feuA Iron-uptake system-binding protein, Bacillus subtilis [P40409]

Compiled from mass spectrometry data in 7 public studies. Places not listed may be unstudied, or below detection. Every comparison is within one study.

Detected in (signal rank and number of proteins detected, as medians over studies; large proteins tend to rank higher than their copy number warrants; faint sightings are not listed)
* pellicle biofilm	no. 160 of 2500 (1 study)
* cultured cells	no. 700 of 1700 (6 studies, 180 to 1100)

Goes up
* 3% ethanol (60 min) vs untreated [Bacillus subtilis PY79 wild-type cells]: 1.9x (n=3)
* 60 min at 54 °C vs before heat shock, wild type [Bacillus subtilis cultures grown in LB medium at 37 °C]: 1.8x (n=3)
* transition phase vs late exponential phase, wild type [Bacillus subtilis 168 cells grown in LB]: 4.1x (n=4)
* transition phase vs late exponential phase, ymcA deletion [Bacillus subtilis 168 cells grown in LB]: 3.4x (n=4)
* transition phase vs late exponential phase, (p)ppGpp0 mutant [Bacillus subtilis 168 cells grown in LB]: 1.6x (n=4)
* transition phase vs late exponential phase, (p)ppGpp0 ymcA double mutant [Bacillus subtilis 168 cells grown in LB]: 2.7x (n=4)
* 20 h vs 8 h of biofilm growth [pellicle biofilm of Bacillus subtilis NCIB 3610]: 5.8x (n=3)
* 32 h vs 8 h of biofilm growth [pellicle biofilm of Bacillus subtilis NCIB 3610]: 4.2x (n=3)

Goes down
* 3% ethanol (60 min) vs untreated, in rsbRA/rsbS stop-codon strain [Bacillus subtilis PY79 cells with stop codons in rsbRA and rsbS and deletion of other stressosome components]: 1.6x (n=3)
* 15 min at 54 °C vs before heat shock, wild type [Bacillus subtilis cultures grown in LB medium at 37 °C]: 1.7x (n=3)
* ymcA deletion vs wild type, 60 min after shift to 54 °C [Bacillus subtilis cultures grown in LB medium at 37 °C]: 3.1x (n=3)
* ymcA deletion vs wild type, late exponential phase [Bacillus subtilis 168 cells grown in LB]: 2.1x (n=4)
* ymcA deletion vs (p)ppGpp0 parent, late exponential phase [Bacillus subtilis 168 cells grown in LB]: 2.2x (n=4)